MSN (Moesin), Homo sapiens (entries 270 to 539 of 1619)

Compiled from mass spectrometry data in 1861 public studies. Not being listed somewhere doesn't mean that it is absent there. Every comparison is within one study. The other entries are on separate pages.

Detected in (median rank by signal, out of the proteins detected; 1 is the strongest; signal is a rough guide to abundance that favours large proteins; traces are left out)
- coronary artery smooth muscle cells; rank 61 of 3600 (2 studies, 56 to 66)
- SK-MEL-239 cells; rank 70 of 4700 (1 study)
- SK-MEL-28 cells; rank 86 of 7000 (2 studies, 78 to 93)
- WPMY-1 cells; rank 57 of 3100 (1 study)
- hTERT RPE-1 cells; rank 87 of 7100 (3 studies, 39 to 100)
- Caki-1 cells; rank 49 of 2200 (3 studies, 34 to 180)
- hCMEC/D3 cells; rank 78 of 5500 (2 studies, 34 to 120)
- iPSC-derived myoblasts; rank 80 of 5700 (1 study)
- blood neutrophils; rank 66 of 3800 (9 studies, middle half 57 to 71)
- glioblastoma tumor; rank 60 of 3100 (1 study)
- H1688 cells; rank 50 of 2200 (1 study)
- LP-1 cells; rank 97 of 8100 (1 study)
- 2102Ep cells; rank 61 of 3200 (1 study)
- cardiac fibroblasts; rank 61 of 3200 (2 studies, 45 to 77)
- HPNE cells; rank 56 of 2600 (2 studies, 32 to 79)
- PANC-1 and stellate cell co-culture; rank 51 of 2200 (1 study)
- placental villi (Homo sapiens with Zika virus); rank 62 of 3200 (1 study)
- lung; rank 61 of 3100 (11 studies, middle half 42 to 88)
- A375R cells; rank 83 of 5600 (1 study)
- PEO1 cells; rank 88 of 6300 (1 study)
- cardiac microtissue; rank 64 of 3300 (1 study)
- dental pulp stem cells; rank 74 of 4400 (1 study)
- osteosarcoma cells; rank 95 of 7100 (1 study)
- patient-derived tumoroids; rank 92 of 6600 (1 study)
- lentoid bodies; rank 110 of 8700 (1 study)
- monocyte-derived mature dendritic cells (Homo sapiens with Human alphaherpesvirus 1); rank 71 of 3900 (1 study)
- H9 embryonic stem cells; rank 77 of 4600 (1 study)
- epithelial cells; rank 61 of 2900 (1 study)
- kidney cortex; rank 64 of 3100 (3 studies, 25 to 92)
- endometrial stromal cells; rank 41 of 1300 (1 study)
- T-ALL cells; rank 80 of 4800 (2 studies, 5 to 160)
- Panc 10.05 cells; rank 86 of 5500 (1 study)
- thyroid gland; rank 74 of 4000 (3 studies, 22 to 89)
- urothelial cells (Homo sapiens with BK polyomavirus); rank 100 of 7500 (1 study)
- monocyte-derived macrophages; rank 69 of 3400 (11 studies, middle half 22 to 78)
- urothelial cells; rank 100 of 7500 (1 study)
- THP-1 macrophages (Homo sapiens with Vaccinia virus); rank 100 of 7200 (1 study)
- HT-1080 cells; rank 84 of 5000 (5 studies, 26 to 120)
- HFFF-TERT fibroblasts (Homo sapiens with human cytomegalovirus); rank 90 of 5800 (1 study)
- ovarian tumor; rank 100 of 7300 (3 studies, 67 to 110)
- B cells; rank 64 of 2900 (3 studies, 24 to 120)
- 786-O cells; rank 48 of 1600 (3 studies, 41 to 50)
- HPDE cells; rank 60 of 2500 (1 study)
- SW1710 cells; rank 60 of 2500 (1 study)
- NT2-D1 cells; rank 83 of 4800 (1 study)
- breast cell lines; rank 58 of 2300 (1 study)
- melanoma; rank 100 of 7300 (3 studies, 52 to 140)
- monocyte-derived mature dendritic cells (Homo sapiens with Human alphaherpesvirus 2); rank 75 of 3900 (1 study)
- distal colon; rank 48 of 1600 (1 study)
- MDA-MB-468 cells; rank 91 of 5600 (5 studies, 51 to 970)
- tumor pericytes; rank 91 of 5600 (1 study)
- A549 cells (Homo sapiens with Influenza B virus); rank 89 of 5300 (1 study)
- honeycomb cyst airway; rank 73 of 3500 (1 study)
- lung tumor; rank 85 of 4700 (5 studies, 39 to 130)
- circulating osteoprogenitor cells; rank 66 of 2900 (1 study)
- MEG-01 cells; rank 110 of 7300 (2 studies, 92 to 120)
- gingival crevicular fluid; rank 37 of 880 (1 study)
- lung airway cells; rank 48 of 1500 (1 study)
- HSMM-C3 cells; rank 80 of 4100 (1 study)
- pelvis; rank 92 of 5400 (1 study)
- Burkitt lymphoma tumor; rank 87 of 4900 (1 study)
- lung adenocarcinoma cells; rank 94 of 5600 (3 studies, 76 to 120)
- AC16 cells; rank 100 of 6500 (2 studies, 57 to 150)
- astrocytes; rank 80 of 4000 (3 studies, 68 to 82)
- exocrine pancreas parenchyma; rank 63 of 2500 (1 study)
- LPS141 cells; rank 100 of 6600 (1 study)
- MD55A3 cells; rank 110 of 7700 (1 study)
- pancreatic tumor; rank 92 of 5100 (4 studies, 39 to 100)
- pancreatic islets; rank 88 of 4700 (3 studies, 58 to 430)
- HCC38 cells; rank 40 of 960 (1 study)
- K562 cells; rank 100 of 5900 (24 studies, middle half 58 to 140)
- mature monocyte-derived dendritic cells (Homo sapiens with human herpesvirus 1); rank 80 of 3800 (1 study)
- cerebral organoids; rank 96 of 5400 (9 studies, middle half 63 to 180)
- H4 neuroglioma cells; rank 77 of 3500 (1 study)
- SU-DIPGXIII cells; rank 67 of 2600 (1 study)
- colon submucosa/wall; rank 72 of 3000 (1 study)
- monocyte-derived mature dendritic cells; rank 82 of 3900 (1 study)
- proximal colon; rank 52 of 1600 (1 study)
- A549 cells; rank 100 of 6200 (31 studies, middle half 70 to 140)
- platelets; rank 74 of 3100 (7 studies, 27 to 100)
- Tig120 fibroblasts; rank 78 of 3500 (1 study)
- testicular peritubular cells; rank 68 of 2600 (2 studies, 51 to 84)
- AML blasts; rank 100 of 5800 (2 studies, 39 to 160)
- ovarian clear cell carcinoma cells; rank 100 of 6100 (1 study)
- SK-OV-3 cells; rank 85 of 3900 (5 studies, 22 to 170)
- pancreatic stroma; rank 61 of 2000 (1 study)
- mature monocyte-derived dendritic cells; rank 84 of 3800 (1 study)
- trophectoderm stem cells; rank 75 of 3000 (1 study)
- pancreatic cancer cell lines; rank 81 of 3500 (1 study)
- cartilage chondrocytes; rank 76 of 3100 (1 study)
- melanoma tumor; rank 72 of 2700 (1 study)
- ACHN cells; rank 81 of 3400 (1 study)
- mature monocyte-derived dendritic cells (Homo sapiens with human herpesvirus 2); rank 86 of 3800 (1 study)
- PANC-1 cells; rank 86 of 3800 (10 studies, middle half 63 to 260)
- astrocytes (Homo sapiens with Severe acute respiratory syndrome coronavirus 2); rank 100 of 5600 (1 study)
- NCI-H2030 cells; rank 100 of 5600 (2 studies, 99 to 110)
- NCI-H929 cells; rank 130 of 8500 (1 study)
- iPSC-derived astrocytes; rank 120 of 6800 (4 studies, 73 to 300)
- HFF-1 cells; rank 96 of 4700 (4 studies, 45 to 230)
- osteoblasts; rank 120 of 7100 (1 study)
- BJ fibroblasts; rank 70 of 2500 (1 study)
- dermal fibroblasts; rank 100 of 5300 (10 studies, middle half 87 to 140)
- ascending colon; rank 67 of 2300 (1 study)
- H4 cells; rank 100 of 5100 (1 study)
- pheochromocytoma cells; rank 85 of 3600 (1 study)
- dermal microvascular endothelial cells; rank 120 of 6700 (2 studies, 41 to 190)
- CD4+ CAR-T cells; rank 100 of 5100 (1 study)
- infrarenal aorta; rank 69 of 2300 (1 study)
- head and neck squamous cell carcinoma tumor; rank 140 of 9200 (1 study)
- myospheres; rank 71 of 2500 (1 study)
- CFPAC-1 cells; rank 67 of 2200 (2 studies, 57 to 77)
- NCI-H1650 cells; rank 83 of 3300 (1 study)
- 143B cells; rank 97 of 4500 (1 study)
- KARPAS-45 cells; rank 84 of 3400 (1 study)
- SUIT-2 cells; rank 70 of 2300 (2 studies, 68 to 71)
- AsPC-1 cells; rank 92 of 4000 (3 studies, 62 to 620)
- HPAC cells; rank 72 of 2400 (3 studies, 68 to 81)
- Caki-2 cells; rank 68 of 2100 (2 studies, 60 to 75)
- fibroblastic foci; rank 66 of 2000 (2 studies, 53 to 79)
- glioblastoma; rank 86 of 3400 (8 studies, middle half 69 to 110)
- HUVEC-CS cells; rank 110 of 5900 (1 study)
- low-grade serous ovarian carcinoma cell lines; rank 110 of 5500 (1 study)
- liver spheroids; rank 91 of 3700 (2 studies, 65 to 120)
- right atrium; rank 110 of 5200 (2 studies, 94 to 120)
- gastric tumor stroma; rank 59 of 1500 (1 study)
- SQ20B cells; rank 86 of 3200 (1 study)
- 92-1 cells; rank 83 of 2900 (1 study)
- terminal ileum; rank 60 of 1500 (1 study)
- pelvis bone marrow; rank 110 of 5500 (1 study)
- MOLM-13 cells; rank 110 of 4800 (4 studies, 19 to 210)
- myotubes; rank 78 of 2500 (3 studies, 34 to 150)
- HCA2 fibroblasts; rank 69 of 2000 (1 study)
- LN-18 cells; rank 74 of 2300 (1 study)
- A549 cells (Homo sapiens with Influenza A virus); rank 130 of 7100 (4 studies, 87 to 170)
- HAP1 cells; rank 130 of 7000 (11 studies, middle half 120 to 330)
- mature scar; rank 59 of 1400 (1 study)
- HPB-ALL cells; rank 90 of 3200 (1 study)
- leukocytes; rank 47 of 880 (1 study)
- VM-Cub-1 cells; rank 78 of 2400 (1 study)
- DU145 cells; rank 130 of 6200 (2 studies, 56 to 200)
- left atrium; rank 120 of 5300 (1 study)
- epidermal keratinocytes; rank 88 of 2900 (3 studies, 86 to 220)
- glioblastoma stem cells; rank 88 of 2900 (2 studies, 55 to 120)
- SW620 cells; rank 120 of 5000 (6 studies, 25 to 270)
- HEL cells; rank 120 of 5500 (1 study)
- iris; rank 86 of 2800 (1 study)
- patient-derived glioblastoma cells; rank 100 of 4100 (1 study)
- Mast97 cells; rank 150 of 8700 (1 study)
- paraganglioma; rank 97 of 3500 (1 study)
- anterior lens capsule; rank 120 of 5500 (1 study)
- SW480 cells; rank 130 of 6500 (9 studies, middle half 96 to 220)
- SK-N-BE(2) cells; rank 130 of 6600 (2 studies, 120 to 150)
- gastric tumor tissue; rank 64 of 1500 (1 study)
- SiHa cells; rank 63 of 1400 (1 study)
- WM-266-4 cells; rank 83 of 2500 (1 study)
- nasal mucosa; rank 83 of 2400 (2 studies, 57 to 110)
- mesenchymal stem cells; rank 120 of 4800 (4 studies, 22 to 430)
- lymph node; rank 76 of 2000 (1 study)
- skull; rank 110 of 4200 (2 studies, 84 to 140)
- kidney; rank 88 of 2700 (10 studies, middle half 55 to 140)
- 1321N1 cells; rank 180 of 11000 (1 study)
- SUM159PT cells; rank 130 of 5600 (6 studies, 32 to 190)
- H1975 cells; rank 94 of 3000 (1 study)
- pancreatic ductal adenocarcinoma cells; rank 65 of 1400 (1 study)
- pancreatic stellate cells; rank 88 of 2600 (2 studies, 49 to 130)
- CHME3 cells; rank 110 of 3800 (1 study)
- mitral valve; rank 75 of 1900 (2 studies, 66 to 84)
- RC-K8 cells; rank 150 of 7800 (1 study)
- medulla-derived Silk-Ovarioids; rank 42 of 580 (1 study)
- bronchoalveolar lavage fluid (Homo sapiens with Severe acute respiratory syndrome coronavirus 2); rank 47 of 720 (1 study)
- A375 cells; rank 130 of 5600 (16 studies, middle half 89 to 190)
- BEAS-2B cells; rank 88 of 2500 (3 studies, 15 to 120)
- MDA-MB-435 cells; rank 79 of 2000 (1 study)
- bone marrow mesenchymal progenitor cells; rank 100 of 3500 (1 study)
- choroid plexus organoids; rank 140 of 6300 (1 study)
- pancreatic β-like cell spheroids; rank 87 of 2400 (1 study)
- skin organoid epidermis; rank 150 of 7100 (1 study)
- SCC13 cells; rank 120 of 4400 (1 study)
- SGBS preadipocytes; rank 93 of 2600 (1 study)
- Capan-2 cells; rank 90 of 2400 (3 studies, 90 to 2000)
- JSQ-3 cells; rank 100 of 3300 (1 study)
- A549 cells (Homo sapiens with Severe acute respiratory syndrome coronavirus 2); rank 120 of 4100 (4 studies, 68 to 120)
- bronchoalveolar lavage fluid; rank 79 of 1800 (5 studies, 52 to 120)
- ReN-derived astrocytes; rank 89 of 2300 (1 study)
- small airway; rank 95 of 2600 (1 study)
- tumor-associated macrophages; rank 130 of 4700 (2 studies, 16 to 240)
- astrocytes (Homo sapiens with Human immunodeficiency virus 1 with Severe acute respiratory syndrome coronavirus 2); rank 140 of 5600 (1 study)
- trigeminal ganglion; rank 90 of 2300 (1 study)
- sonicate fluid; rank 82 of 1900 (2 studies, 61 to 100)
- iPSC-derived endothelial cells; rank 160 of 6700 (1 study)
- 451Lu cells; rank 120 of 4000 (1 study)
- cortex-derived Silk-Ovarioids; rank 46 of 580 (1 study)
- bone marrow mesenchymal stem cells; rank 120 of 4000 (3 studies, 37 to 130)
- thoracic aorta; rank 160 of 6800 (1 study)
- JHOC-5 cells; rank 160 of 6900 (2 studies, 82 to 240)
- colorectal tumor; rank 120 of 4000 (5 studies, 100 to 490)
- H1299 cells; rank 170 of 7300 (3 studies, 37 to 380)
- HBEC3-KT cells; rank 130 of 4600 (1 study)
- cancer-associated fibroblasts; rank 160 of 6700 (2 studies, 35 to 290)
- skeletal muscle myotubes; rank 120 of 3400 (2 studies, 58 to 180)
- cartilage; rank 50 of 620 (1 study)
- HPAF-II cells; rank 100 of 2700 (1 study)
- skull bone marrow; rank 130 of 4300 (1 study)
- SEM cells; rank 180 of 8100 (1 study)
- breast tumor; rank 120 of 3200 (9 studies, middle half 74 to 150)
- decidua; rank 88 of 1900 (1 study)
- placenta; rank 81 of 1600 (3 studies, 79 to 160)
- oral squamous cell carcinoma tissue; rank 84 of 1700 (1 study)
- NB1 cells; rank 190 of 8300 (2 studies, 55 to 320)
- HT-29 cells; rank 170 of 7100 (6 studies, 33 to 370)
- adipocytes; rank 130 of 3700 (2 studies, 74 to 180)
- SeAx cells; rank 120 of 3500 (1 study)
- tumor interstitial fluid; rank 77 of 1400 (2 studies, 74 to 80)
- left atrial appendage; rank 97 of 2200 (1 study)
- pancreatic tumor epithelium; rank 120 of 3200 (1 study)
- HFF cells infected with parasites (Toxoplasma gondii with Homo sapiens); rank 130 of 4000 (1 study)
- SK-N-BE(2) cells (Homo sapiens with Human alphaherpesvirus 3); rank 160 of 5600 (1 study)
- KCNR cells; rank 200 of 8700 (1 study)
- KURAMOCHI cells; rank 150 of 5100 (1 study)
- glomeruli; rank 59 of 790 (5 studies, 28 to 95)
- epidermis; rank 91 of 1900 (3 studies, 58 to 97)
- CA1 region of hippocampus; rank 150 of 5300 (1 study)
- 1BR3-hTERT cells; rank 180 of 7400 (1 study)
- Expi293F cells; rank 120 of 3400 (1 study)
- PL45 cells; rank 110 of 2500 (1 study)
- brown adipocytes; rank 120 of 3100 (1 study)
- SNU-387 cells; rank 170 of 6300 (2 studies, 87 to 260)
- SK-N-SH cells (Homo sapiens with West Nile virus); rank 120 of 3200 (1 study)
- Calu-3 cells (Homo sapiens with Severe acute respiratory syndrome coronavirus 2); rank 190 of 7400 (4 studies, 42 to 430)
- colon mucosa; rank 130 of 3700 (4 studies, 99 to 140)
- SUP-T1 cells; rank 110 of 2700 (2 studies, 58 to 170)
- iPSC-derived neural cells; rank 200 of 8300 (1 study)
- MNT-1 cells; rank 170 of 5800 (2 studies, 98 to 240)
- adipose-derived stem cells; rank 120 of 3100 (1 study)
- cancer cell lines; rank 190 of 6900 (2 studies, 180 to 190)
- coronary artery; rank 67 of 880 (1 study)
- SK-HEP-1 cells; rank 140 of 3600 (1 study)
- lateral ganglionic eminence; rank 63 of 770 (1 study)
- brain organoids (Homo sapiens with Oropouche virus); rank 160 of 5200 (1 study)
- HCC827 cells; rank 150 of 4500 (2 studies, 26 to 280)
- SK-N-SH cells (Homo sapiens with Japanese encephalitis virus); rank 130 of 3200 (1 study)
- cortical organoids; rank 160 of 4800 (5 studies, 16 to 360)
- iPSC-derived cardioids; rank 160 of 4600 (1 study)
- hematopoietic stem cells; rank 140 of 3500 (1 study)
- SK-N-SH cells; rank 140 of 3300 (1 study)
- cervical squamous cell carcinoma cells; rank 190 of 6300 (1 study)
- olfactory neuroepithelial cells; rank 130 of 2900 (1 study)
- ileum; rank 140 of 3500 (1 study)
- A549-ACE2 cells (Homo sapiens with Severe acute respiratory syndrome-related coronavirus); rank 180 of 5700 (1 study)
- olfactory mucosa; rank 140 of 3300 (1 study)
- colon; rank 140 of 3500 (10 studies, middle half 100 to 170)
- nasal secretions; rank 89 of 1400 (1 study)
- tonsil; rank 140 of 3600 (2 studies, 31 to 260)
- adrenal gland; rank 190 of 6300 (3 studies, 8 to 210)
- gingival crevicular fluid (Homo sapiens with microbial community); rank 120 of 2500 (1 study)
- carotid atherosclerotic plaque; rank 130 of 3000 (2 studies, 42 to 220)
- subcutaneous adipose tissue; rank 130 of 3100 (4 studies, 87 to 450)
- A549-ACE2 cells (Homo sapiens with Severe acute respiratory syndrome coronavirus 2); rank 180 of 5700 (3 studies, 58 to 450)
- pancreatic cancer cells; rank 190 of 6300 (3 studies, 46 to 1000)
- alveolar type 2 epithelial cells; rank 120 of 2600 (1 study)
- cytotrophoblast progenitor cells; rank 130 of 2900 (1 study)
- midbrain organoids; rank 160 of 4400 (2 studies, 37 to 290)
- hepatocyte-like cells; rank 140 of 3300 (1 study)
- ES-2 cells; rank 180 of 4800 (1 study)
- LM3 cells; rank 180 of 5300 (1 study)
- LNCaP-abl cells; rank 110 of 1900 (1 study)
- prostate; rank 130 of 2500 (5 studies, 54 to 860)
- visceral adipose tissue; rank 120 of 2300 (3 studies, 89 to 140)
- medial ganglionic eminence; rank 71 of 760 (1 study)
- MDA-MB-436 cells; rank 100 of 1600 (1 study)